== PRMT5 Protein arginine N-methyltransferase 5, Macaca fascicularis [Q4R5M3] ==

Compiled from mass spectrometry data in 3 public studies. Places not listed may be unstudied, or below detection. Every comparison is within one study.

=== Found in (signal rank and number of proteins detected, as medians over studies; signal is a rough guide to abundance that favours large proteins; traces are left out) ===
sperm — #580 of 1500 (1 study)
cerebral cortex — #2100 of 5300 (1 study)
spinal cord — #2300 of 5200 (1 study)
liver — #2600 of 4300 (1 study)